Title: FAH Fumarylacetoacetase, Canis lupus [E2RS63]

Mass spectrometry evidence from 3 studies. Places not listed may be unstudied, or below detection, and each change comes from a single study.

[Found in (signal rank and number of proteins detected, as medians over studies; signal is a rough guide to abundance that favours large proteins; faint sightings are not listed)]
• endothelial colony-forming cells; no. 1400 of 7200 (1 study)
• mammary tumor; no. 1200 of 2000 (1 study)

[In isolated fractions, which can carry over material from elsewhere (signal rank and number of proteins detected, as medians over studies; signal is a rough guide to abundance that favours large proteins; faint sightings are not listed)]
• cecum, mucus; no. 780 of 2700 (1 study)
• proximal colon, mucus; no. 850 of 3200 (1 study)